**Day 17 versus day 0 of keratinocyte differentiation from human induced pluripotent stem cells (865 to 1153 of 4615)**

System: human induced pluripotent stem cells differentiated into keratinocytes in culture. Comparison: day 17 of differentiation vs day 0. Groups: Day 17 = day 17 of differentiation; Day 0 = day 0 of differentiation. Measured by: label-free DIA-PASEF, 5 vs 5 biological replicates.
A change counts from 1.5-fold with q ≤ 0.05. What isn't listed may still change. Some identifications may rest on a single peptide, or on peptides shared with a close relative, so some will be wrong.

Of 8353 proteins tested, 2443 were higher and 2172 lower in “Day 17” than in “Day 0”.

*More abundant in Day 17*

| Gene | Protein name | Fold | Replicates agreeing |
| --- | --- | --- | --- |
| NIBAN2 | Protein Niban 2 | 5.1× | 5/5 |
| TRPC4 | Short transient receptor potential channel 4 | 5.1× | 4/4 |
| LMOD1 | Leiomodin-1 | 5.1× | 2/2 |
| EPHB2 | Ephrin type-B receptor 2 | 5.1× | 5/5 |
| SEPTIN8 | Septin-8 | 5.1× | 5/5 |
| CPE | Carboxypeptidase E | 5× | 5/5 |
| COL1A1 | Collagen alpha-1(I) chain | 5× | 5/5 |
| MYADM | Myeloid-associated differentiation marker | 5× | 5/5 |
| SLC35B3 | Adenosine 3'-phospho 5'-phosphosulfate transporter 2 | 5× | 3/3 |
| CAVIN1 | Caveolae-associated protein 1 | 5× | 5/5 |
| HDHD3 | Haloacid dehalogenase-like hydrolase domain-containing protein 3 | 5× | 5/5 |
| CST3 | Cystatin-C | 5× | 4/4 |
| PLXDC2 | Plexin domain-containing protein 2 | 5× | 5/5 |
| SLC44A2 | Choline transporter-like protein 2 | 5× | 5/5 |
| MYH11 | Myosin-11 | 4.9× | 5/5 |
| SMARCA2 | SWI/SNF-related matrix-associated actin-dependent regulator of chromatin subfamily A member 2 | 4.9× | 5/5 |
| HMGA2 | High mobility group protein HMGI-C | 4.9× | 5/5 |
| TMEM254 | Transmembrane protein 254 | 4.9× | 3/3 |
| SIAE | Sialate O-acetylesterase | 4.9× | 5/5 |
| CLIP1 | CAP-Gly domain-containing linker protein 1 | 4.9× | 5/5 |
| THEM6 | Protein THEM6 | 4.8× | 5/5 |
| ACSS2 | Acetyl-coenzyme A synthetase, cytoplasmic | 4.8× | 5/5 |
| ESYT2 | Extended synaptotagmin-2 | 4.8× | 5/5 |
| KCTD21 | BTB/POZ domain-containing protein KCTD21 | 4.8× | 5/5 |
| FERMT1 | Fermitin family homolog 1 | 4.8× | 5/5 |
| PERP | p53 apoptosis effector related to PMP-22 | 4.8× | 5/5 |
| TUSC3 | Dolichyl-diphosphooligosaccharide--protein glycosyltransferase subunit TUSC3 | 4.8× | 5/5 |
| NFKB2 | Nuclear factor NF-kappa-B p100 subunit | 4.8× | 5/5 |
| NEK7 | Serine/threonine-protein kinase Nek7 | 4.8× | 5/5 |
| EEA1 | Early endosome antigen 1 | 4.8× | 5/5 |
| CDR2L | Cerebellar degeneration-related protein 2-like | 4.8× | 5/5 |
| STAP2 | Signal-transducing adaptor protein 2 | 4.7× | 4/4 |
| ISG15 | Ubiquitin-like protein ISG15 | 4.7× | 5/5 |
| SRR | Serine racemase | 4.7× | 5/5 |
| PDLIM1 | PDZ and LIM domain protein 1 | 4.7× | 5/5 |
| SH2D4A | SH2 domain-containing protein 4A | 4.7× | 5/5 |
| SH3GLB2 | Endophilin-B2 | 4.6× | 5/5 |
| H6PD | GDH/6PGL endoplasmic bifunctional protein | 4.6× | 5/5 |
| TAGLN2 | Transgelin-2 | 4.6× | 5/5 |
| GM2A | Ganglioside GM2 activator | 4.6× | 5/5 |
| SERPINB8 | Serpin B8 | 4.6× | 5/5 |
| TMEM87B | Transmembrane protein 87B | 4.6× | 5/5 |
| AFAP1 | Actin filament-associated protein 1 | 4.6× | 5/5 |
| TSPAN2 | Tetraspanin-2 | 4.5× | 3/3 |
| MAPK13 | Mitogen-activated protein kinase 13 | 4.5× | 5/5 |
| IQGAP1 | Ras GTPase-activating-like protein IQGAP1 | 4.5× | 5/5 |
| CD59 | CD59 glycoprotein | 4.5× | 5/5 |
| HID1 | Protein HID1 | 4.5× | 5/5 |
| RTN2 | Reticulon-2 | 4.5× | 5/5 |
| CASP7 | Caspase-7 | 4.5× | 5/5 |
| OXR1 | Oxidation resistance protein 1 | 4.5× | 5/5 |
| RAB5B | Ras-related protein Rab-5B | 4.5× | 5/5 |
| SERPING1 | Plasma protease C1 inhibitor | 4.5× | 5/5 |
| STAT6 | Signal transducer and activator of transcription 6 | 4.4× | 5/5 |
| CPZ | Carboxypeptidase Z | 4.4× | 5/5 |
| F3 | Tissue factor | 4.4× | 5/5 |
| VWA1 | von Willebrand factor A domain-containing protein 1 | 4.4× | 4/4 |
| RPS6KA4 | Ribosomal protein S6 kinase alpha-4 | 4.4× | 5/5 |
| ANXA11 | Annexin A11 | 4.4× | 5/5 |
| FLNC | Filamin-C | 4.4× | 5/5 |
| CUL9 | Cullin-9 | 4.4× | 4/4 |
| GALNT6 | Polypeptide N-acetylgalactosaminyltransferase 6 | 4.4× | 4/4 |
| LEPROT | Leptin receptor gene-related protein | 4.4× | 5/5 |
| CD58 | Lymphocyte function-associated antigen 3 | 4.4× | 2/2 |
| SLC38A10 | Solute carrier family 38 member 10 | 4.4× | 5/5 |
| DDX60 | Probable ATP-dependent RNA helicase DDX60 | 4.4× | 5/5 |
| TGFB1I1 | Transforming growth factor beta-1-induced transcript 1 protein | 4.4× | 5/5 |
| PRXL2A | Peroxiredoxin-like 2A | 4.4× | 5/5 |
| CCDC22 | Coiled-coil domain-containing protein 22 | 4.3× | 5/5 |
| GLT8D1 | Glycosyltransferase 8 domain-containing protein 1 | 4.3× | 5/5 |
| TANC2 | Protein TANC2 | 4.3× | 4/4 |
| GBA1 | Lysosomal acid glucosylceramidase | 4.3× | 5/5 |
| MYH16 | Putative uncharacterized protein MYH16 | 4.3× | 3/3 |
| PTN | Pleiotrophin | 4.3× | 5/5 |
| CBX8 | Chromobox protein homolog 8 | 4.3× | 4/4 |
| SGSH | N-sulphoglucosamine sulphohydrolase | 4.3× | 5/5 |
| MBOAT2 | Membrane-bound glycerophospholipid O-acyltransferase 2 | 4.3× | 4/4 |
| MINDY1 | Ubiquitin carboxyl-terminal hydrolase MINDY-1 | 4.3× | 2/2 |
| SPTBN2 | Spectrin beta chain, non-erythrocytic 2 | 4.3× | 5/5 |
| GSTM3 | Glutathione S-transferase Mu 3 | 4.3× | 5/5 |
| KRT80 | Keratin, type II cytoskeletal 80 | 4.2× | 4/4 |
| LAMB1 | Laminin subunit beta-1 | 4.2× | 5/5 |
| SPARC | SPARC | 4.2× | 5/5 |
| DCXR | L-xylulose reductase | 4.2× | 5/5 |
| NFATC2 | Nuclear factor of activated T-cells, cytoplasmic 2 | 4.2× | 4/4 |
| SEC14L2 | SEC14-like protein 2 | 4.2× | 4/4 |
| FUT8 | Alpha-(1,6)-fucosyltransferase | 4.2× | 5/5 |
| NBEAL2 | Neurobeachin-like protein 2 | 4.2× | 5/5 |
| PARP14 | Protein mono-ADP-ribosyltransferase PARP14 | 4.2× | 5/5 |
| STX12 | Syntaxin-12 | 4.2× | 5/5 |
| CRABP2 | Cellular retinoic acid-binding protein 2 | 4.2× | 5/5 |
| COPG1 | Coatomer subunit gamma-1 | 4.2× | 5/5 |
| ARHGAP10 | Rho GTPase-activating protein 10 | 4.2× | 5/5 |
| RAP1A | Ras-related protein Rap-1A | 4.2× | 5/5 |
| DUSP3 | Dual specificity protein phosphatase 3 | 4.2× | 5/5 |
| ADAM9 | Disintegrin and metalloproteinase domain-containing protein 9 | 4.2× | 5/5 |
| HEBP1 | Heme-binding protein 1 | 4.2× | 5/5 |
| ALAD | Delta-aminolevulinic acid dehydratase | 4.2× | 5/5 |
| SCARB2 | Lysosome membrane protein 2 | 4.1× | 5/5 |
| GALK1 | Galactokinase | 4.1× | 5/5 |
| OSBPL3 | Oxysterol-binding protein-related protein 3 | 4.1× | 5/5 |
| KRT24 | Keratin, type I cytoskeletal 24 | 4.1× | 4/4 |
| EPM2AIP1 | EPM2A-interacting protein 1 | 4.1× | 5/5 |
| CADM1 | Cell adhesion molecule 1 | 4.1× | 5/5 |
| CAPN1 | Calpain-1 catalytic subunit | 4.1× | 5/5 |
| TSPAN14 | Tetraspanin-14 | 4.1× | 5/5 |
| TACC1 | Transforming acidic coiled-coil-containing protein 1 | 4.1× | 5/5 |
| PDLIM4 | PDZ and LIM domain protein 4 | 4.1× | 5/5 |
| SH2D3A | SH2 domain-containing protein 3A | 4.1× | 3/3 |
| YIF1A | Protein YIF1A | 4.1× | 5/5 |
| SYNGR2 | Synaptogyrin-2 | 4.1× | 5/5 |
| TNS1 | Tensin-1 | 4.1× | 5/5 |
| UBE2J1 | Ubiquitin-conjugating enzyme E2 J1 | 4.1× | 5/5 |
| PBX3 | Pre-B-cell leukemia transcription factor 3 | 4× | 5/5 |
| UBASH3B | Ubiquitin-associated and SH3 domain-containing protein B | 4× | 5/5 |
| ZKSCAN1 | Zinc finger protein with KRAB and SCAN domains 1 | 4× | 4/4 |
| EHD1 | EH domain-containing protein 1 | 4× | 5/5 |
| SFT2D2 | Vesicle transport protein SFT2B | 4× | 5/5 |
| DCAF6 | DDB1- and CUL4-associated factor 6 | 4× | 5/5 |
| RETSAT | All-trans-retinol 13,14-reductase | 4× | 5/5 |
| IRAK4 | Interleukin-1 receptor-associated kinase 4 | 4× | 3/3 |
| MYORG | Myogenesis-regulating glycosidase | 4× | 5/5 |
| PRKAA1 | 5'-AMP-activated protein kinase catalytic subunit alpha-1 | 4× | 5/5 |
| MOXD1 | DBH-like monooxygenase protein 1 | 4× | 5/5 |
| ANO6 | Anoctamin-6 | 4× | 5/5 |
| MAP3K6 | Mitogen-activated protein kinase kinase kinase 6 | 4× | 2/2 |
| TBC1D8 | TBC1 domain family member 8 | 4× | 2/2 |
| MVK | Mevalonate kinase | 3.9× | 5/5 |
| MYL6 | Myosin light polypeptide 6 | 3.9× | 5/5 |
| PAK6 | Serine/threonine-protein kinase PAK 6 | 3.9× | 4/4 |
| PPP1R3D | Protein phosphatase 1 regulatory subunit 3D | 3.9× | 5/5 |
| DSC3 | Desmocollin-3 | 3.9× | 5/5 |
| FUCA1 | Tissue alpha-L-fucosidase | 3.9× | 5/5 |
| PON2 | Serum paraoxonase/arylesterase 2 | 3.9× | 5/5 |
| FRMD6 | FERM domain-containing protein 6 | 3.9× | 4/4 |
| KLC3 | Kinesin light chain 3 | 3.9× | 5/5 |
| STON2 | Stonin-2 | 3.9× | 5/5 |
| NPC2 | NPC intracellular cholesterol transporter 2 | 3.9× | 5/5 |
| IAH1 | Isoamyl acetate-hydrolyzing esterase 1 homolog | 3.9× | 5/5 |
| FAM98C | Protein FAM98C | 3.9× | 4/4 |
| PGM2 | Phosphopentomutase | 3.9× | 5/5 |
| PLEKHG6 | Pleckstrin homology domain-containing family G member 6 | 3.9× | 2/2 |
| ACTN4 | Alpha-actinin-4 | 3.9× | 5/5 |
| IL1RAP | Interleukin-1 receptor accessory protein | 3.9× | 3/3 |

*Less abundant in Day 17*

| Gene | Protein | Fold | Replicates agreeing |
| --- | --- | --- | --- |
| ZNF620 | Zinc finger protein 620 | 3.9× | 2/2 |
| MYO10 | Unconventional myosin-X | 3.9× | 4/4 |
| MORF4L1 | Mortality factor 4-like protein 1 | 3.9× | 5/5 |
| CPAP | Centrosomal P4.1-associated protein | 3.9× | 4/4 |
| CCDC86 | Coiled-coil domain-containing protein 86 | 3.9× | 5/5 |
| POLE | DNA polymerase epsilon catalytic subunit A | 3.9× | 5/5 |
| ZNF217 | Zinc finger protein 217 | 3.9× | 5/5 |
| TRIML2 | Probable E3 ubiquitin-protein ligase TRIML2 | 3.9× | 5/5 |
| FLVCR1 | Choline/ethanolamine transporter FLVCR1 | 3.9× | 5/5 |
| PCNP | PEST proteolytic signal-containing nuclear protein | 3.8× | 5/5 |
| RSL24D1 | Probable ribosome biogenesis protein RLP24 | 3.8× | 5/5 |
| KIF20A | Kinesin-like protein KIF20A | 3.8× | 5/5 |
| CIP2A | Protein CIP2A | 3.8× | 5/5 |
| CENPH | Centromere protein H | 3.8× | 5/5 |
| GNL3L | Guanine nucleotide-binding protein-like 3-like protein | 3.8× | 5/5 |
| SMC2 | Structural maintenance of chromosomes protein 2 | 3.8× | 5/5 |
| CDK5RAP1 | Mitochondrial tRNA methylthiotransferase CDK5RAP1 | 3.8× | 5/5 |
| HMMR | Hyaluronan mediated motility receptor | 3.8× | 4/4 |
| WRN | Bifunctional 3'-5' exonuclease/ATP-dependent helicase WRN | 3.8× | 5/5 |
| BYSL | Bystin | 3.8× | 5/5 |
| CERS1 | Ceramide synthase 1 | 3.8× | 5/5 |
| CELF2 | CUGBP Elav-like family member 2 | 3.8× | 5/5 |
| KIF18B | Kinesin-like protein KIF18B | 3.8× | 4/4 |
| MND1 | Meiotic nuclear division protein 1 homolog | 3.8× | 5/5 |
| RIOK1 | Serine/threonine-protein kinase RIO1 | 3.8× | 5/5 |
| PINX1 | PIN2/TERF1-interacting telomerase inhibitor 1 | 3.8× | 5/5 |
| MSH6 | DNA mismatch repair protein Msh6 | 3.8× | 5/5 |
| ZNF770 | Zinc finger protein 770 | 3.7× | 5/5 |
| MELK | Maternal embryonic leucine zipper kinase | 3.7× | 5/5 |
| PITPNC1 | Cytoplasmic phosphatidylinositol transfer protein 1 | 3.7× | 5/5 |
| GRPEL2 | GrpE protein homolog 2, mitochondrial | 3.7× | 3/3 |
| ZNF625 | Zinc finger protein 625 | 3.7× | 5/5 |
| GNL3 | Guanine nucleotide-binding protein-like 3 | 3.7× | 5/5 |
| DDX52 | Probable ATP-dependent RNA helicase DDX52 | 3.7× | 5/5 |
| NCAPH | Condensin complex subunit 2 | 3.7× | 5/5 |
| KBTBD8 | Kelch repeat and BTB domain-containing protein 8 | 3.7× | 5/5 |
| RAD18 | E3 ubiquitin-protein ligase RAD18 | 3.7× | 5/5 |
| FAR2 | Fatty acyl-CoA reductase 2 | 3.7× | 5/5 |
| CKMT1A | Creatine kinase U-type, mitochondrial | 3.7× | 5/5 |
| TERF1 | Telomeric repeat-binding factor 1 | 3.7× | 4/4 |
| NAF1 | H/ACA ribonucleoprotein complex non-core subunit NAF1 | 3.7× | 5/5 |
| RRP1B | Ribosomal RNA processing protein 1 homolog B | 3.7× | 5/5 |
| RACGAP1 | Rac GTPase-activating protein 1 | 3.7× | 5/5 |
| SECISBP2 | Selenocysteine insertion sequence-binding protein 2 | 3.7× | 3/3 |
| LRIG1 | Leucine-rich repeats and immunoglobulin-like domains protein 1 | 3.7× | 4/4 |
| UHRF1 | E3 ubiquitin-protein ligase UHRF1 | 3.7× | 5/5 |
| ARL4A | ADP-ribosylation factor-like protein 4A | 3.6× | 3/3 |
| DNMT3A | DNA (cytosine-5)-methyltransferase 3A | 3.6× | 5/5 |
| ARHGAP4 | Rho GTPase-activating protein 4 | 3.6× | 5/5 |
| ZMYM2 | Zinc finger MYM-type protein 2 | 3.6× | 5/5 |
| POLA2 | DNA polymerase alpha subunit B | 3.6× | 5/5 |
| PES1 | Pescadillo homolog | 3.6× | 5/5 |
| SMC4 | Structural maintenance of chromosomes protein 4 | 3.6× | 5/5 |
| NOB1 | RNA-binding protein NOB1 | 3.6× | 5/5 |
| ADNP2 | Activity-dependent neuroprotector homeobox protein 2 | 3.6× | 5/5 |
| HMGN5 | High mobility group nucleosome-binding domain-containing protein 5 | 3.6× | 5/5 |
| SLC7A8 | Large neutral amino acids transporter small subunit 2 | 3.6× | 4/4 |
| POLR1E | DNA-directed RNA polymerase I subunit RPA49 | 3.6× | 5/5 |
| RRS1 | Ribosome biogenesis regulatory protein homolog | 3.6× | 5/5 |
| ORC1 | Origin recognition complex subunit 1 | 3.6× | 5/5 |
| NCAPD3 | Condensin-2 complex subunit D3 | 3.6× | 5/5 |
| SLC29A1 | Equilibrative nucleoside transporter 1 | 3.6× | 5/5 |
| SINHCAF | SIN3-HDAC complex-associated factor | 3.6× | 5/5 |
| CDC123 | Translation initiation factor eIF2 assembly protein | 3.6× | 5/5 |
| SELENON | Selenoprotein N | 3.6× | 5/5 |
| PDK3 | [Pyruvate dehydrogenase (acetyl-transferring)] kinase isozyme 3, mitochondrial | 3.6× | 5/5 |
| GNL2 | Nucleolar GTP-binding protein 2 | 3.6× | 5/5 |
| CELSR2 | Cadherin EGF LAG seven-pass G-type receptor 2 | 3.5× | 3/3 |
| RIMKLB | Beta-citrylglutamate synthase B | 3.5× | 2/2 |
| SCART1 | Scavenger receptor cysteine-rich domain-containing protein SCART1 | 3.5× | 2/2 |
| RRP1 | Ribosomal RNA processing protein 1 homolog A | 3.5× | 5/5 |
| CEP43 | Centrosomal protein 43 | 3.5× | 5/5 |
| PDCD11 | Protein RRP5 homolog | 3.5× | 5/5 |
| IFI30 | Gamma-interferon-inducible lysosomal thiol reductase | 3.5× | 5/5 |
| CCNB2 | G2/mitotic-specific cyclin-B2 | 3.5× | 5/5 |
| RAD54B | DNA repair and recombination protein RAD54B | 3.5× | 2/2 |
| ZNF551 | Zinc finger protein 551 | 3.5× | 4/4 |
| PTPRZ1 | Receptor-type tyrosine-protein phosphatase zeta | 3.5× | 2/2 |
| PMEL | Melanocyte protein PMEL | 3.5× | 5/5 |
| PRR11 | Proline-rich protein 11 | 3.5× | 3/3 |
| UTP14A | U3 small nucleolar RNA-associated protein 14 homolog A | 3.5× | 5/5 |
| CCDC137 | Coiled-coil domain-containing protein 137 | 3.5× | 5/5 |
| ITPK1 | Inositol-tetrakisphosphate 1-kinase | 3.5× | 5/5 |
| GPATCH4 | G patch domain-containing protein 4 | 3.5× | 4/4 |
| GTF2A2 | Transcription initiation factor IIA subunit 2 | 3.5× | 2/2 |
| BCCIP | BRCA2 and CDKN1A-interacting protein | 3.5× | 5/5 |
| ZNF724 | Zinc finger protein 724 | 3.5× | 4/4 |
| MEX3A | RNA-binding protein MEX3A | 3.5× | 5/5 |
| LUC7L | Putative RNA-binding protein Luc7-like 1 | 3.5× | 5/5 |
| DUT | Deoxyuridine 5'-triphosphate nucleotidohydrolase, mitochondrial | 3.5× | 5/5 |
| PUM3 | Pumilio homolog 3 | 3.5× | 5/5 |
| UTP6 | U3 small nucleolar RNA-associated protein 6 homolog | 3.5× | 5/5 |
| EIF1 | Eukaryotic translation initiation factor 1 | 3.5× | 5/5 |
| MSH2 | DNA mismatch repair protein Msh2 | 3.5× | 5/5 |
| SMARCD1 | SWI/SNF-related matrix-associated actin-dependent regulator of chromatin subfamily D member 1 | 3.4× | 5/5 |
| CIT | Citron Rho-interacting kinase | 3.4× | 5/5 |
| TK1 | Thymidine kinase, cytosolic | 3.4× | 5/5 |
| RPP25L | Ribonuclease P protein subunit p25-like protein | 3.4× | 5/5 |
| PIAS3 | E3 SUMO-protein ligase PIAS3 | 3.4× | 2/2 |
| YBX2 | Y-box-binding protein 2 | 3.4× | 5/5 |
| KIF23 | Kinesin-like protein KIF23 | 3.4× | 5/5 |
| DPYSL2 | Dihydropyrimidinase-related protein 2 | 3.4× | 5/5 |
| FANCA | Fanconi anemia group A protein | 3.4× | 2/2 |
| POLR2I | DNA-directed RNA polymerase II subunit RPB9 | 3.4× | 5/5 |
| TTF2 | Transcription termination factor 2 | 3.4× | 5/5 |
| PPAT | Amidophosphoribosyltransferase | 3.4× | 5/5 |
| MYL4 | Myosin light chain 4 | 3.4× | 4/5 |
| NPM3 | Nucleoplasmin-3 | 3.4× | 5/5 |
| ZNF496 | Zinc finger protein 496 | 3.4× | 2/2 |
| DCUN1D5 | DCN1-like protein 5 | 3.4× | 5/5 |
| NAT10 | RNA cytidine acetyltransferase | 3.4× | 5/5 |
| DDX20 | Probable ATP-dependent RNA helicase DDX20 | 3.4× | 5/5 |
| HROB | Homologous recombination OB-fold protein | 3.4× | 3/3 |
| CEP78 | Centrosomal protein of 78 kDa | 3.4× | 5/5 |
| UTP4 | U3 small nucleolar RNA-associated protein 4 homolog | 3.4× | 5/5 |
| USP11 | Ubiquitin carboxyl-terminal hydrolase 11 | 3.4× | 5/5 |
| HACL1 | 2-hydroxyacyl-CoA lyase 1 | 3.4× | 5/5 |
| FAM222B | Protein FAM222B | 3.4× | 5/5 |
| ARRB2 | Beta-arrestin-2 | 3.3× | 5/5 |
| LYAR | Cell growth-regulating nucleolar protein | 3.3× | 5/5 |
| OGG1 | N-glycosylase/DNA lyase | 3.3× | 4/4 |
| ZNF219 | Zinc finger protein 219 | 3.3× | 5/5 |
| ZCCHC7 | Zinc finger CCHC domain-containing protein 7 | 3.3× | 2/2 |
| ASF1B | Histone chaperone ASF1B | 3.3× | 4/4 |
| KNTC1 | Kinetochore-associated protein 1 | 3.3× | 5/5 |
| LARP4 | La-related protein 4 | 3.3× | 5/5 |
| HMGA1 | High mobility group protein HMG-I/HMG-Y | 3.3× | 5/5 |
| NOM1 | Nucleolar MIF4G domain-containing protein 1 | 3.3× | 5/5 |
| SEC61A2 | Protein transport protein Sec61 subunit alpha isoform 2 | 3.3× | 4/4 |
| PATZ1 | POZ-, AT hook-, and zinc finger-containing protein 1 | 3.3× | 5/5 |
| EDRF1 | Erythroid differentiation-related factor 1 | 3.3× | 5/5 |
| HEATR1 | HEAT repeat-containing protein 1 | 3.3× | 5/5 |
| TSR3 | 18S rRNA aminocarboxypropyltransferase | 3.3× | 5/5 |
| BRWD1 | Bromodomain and WD repeat-containing protein 1 | 3.3× | 5/5 |
| RRP36 | Ribosomal RNA processing protein 36 homolog | 3.3× | 5/5 |
| TSR1 | Pre-rRNA-processing protein TSR1 homolog | 3.3× | 5/5 |
| ZNF589 | Zinc finger protein 589 | 3.3× | 4/4 |
| ZNHIT3 | Zinc finger HIT domain-containing protein 3 | 3.3× | 5/5 |
| RPF2 | Ribosome production factor 2 homolog | 3.3× | 5/5 |
| USP36 | Ubiquitin carboxyl-terminal hydrolase 36 | 3.3× | 5/5 |
| WDR43 | WD repeat-containing protein 43 | 3.3× | 5/5 |
| CUSTOS | Protein CUSTOS | 3.3× | 5/5 |
| PNO1 | RNA-binding protein PNO1 | 3.3× | 5/5 |
| JMJD1C | Probable JmjC domain-containing histone demethylation protein 2C | 3.3× | 5/5 |
| UTP18 | U3 small nucleolar RNA-associated protein 18 homolog | 3.2× | 5/5 |